MIX14 – Mitochondrial intermembrane space cysteine motif-containing protein MIX14 in Saccharomyces cerevisiae

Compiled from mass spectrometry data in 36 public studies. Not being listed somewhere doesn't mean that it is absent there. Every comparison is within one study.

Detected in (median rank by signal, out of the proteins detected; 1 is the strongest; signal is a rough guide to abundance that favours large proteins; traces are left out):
• colonies | no. 490 of 2500 (1 study)
• cultured cells | no. 1600 of 3500 (31 studies, middle half 1300 to 2100)
• meiotic cells | no. 1700 of 2600 (1 study)

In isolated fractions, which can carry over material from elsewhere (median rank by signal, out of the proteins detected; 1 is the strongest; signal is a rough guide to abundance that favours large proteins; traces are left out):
• cultured cells, mitochondria | no. 230 of 2800 (3 studies, 210 to 500)

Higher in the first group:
• wild-type Saccharomyces cerevisiae cells grown in SCD medium; tunicamycin (4 h) vs untreated: 2.7-fold (n=4)
• wild-type Saccharomyces cerevisiae cells grown in SCD medium; rpn4 deletion vs wild type, both untreated: 2.3-fold (n=4)
• Saccharomyces cerevisiae BY4741 cells; 2 h glycerol at 37°C vs glucose, wild type: 1.6-fold (n=4)
• clarified lysate of Saccharomyces cerevisiae BY4742 cells from log-phase culture; desiccated and rehydrated soluble fraction vs total lysate: 1.8-fold (n=3)
• mitochondria isolated from Saccharomyces cerevisiae YPH499 cells; 37 °C vs 23 °C in wild type: 1.5-fold (n=4)

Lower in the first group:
• Saccharomyces cerevisiae cells; 2 h recovery vs YPE growth, wild type: 2.4-fold (n=3)
• diploid SK1 budding yeast cells; 10 h vs 0 h in sporulation medium: 1.6-fold (n=3)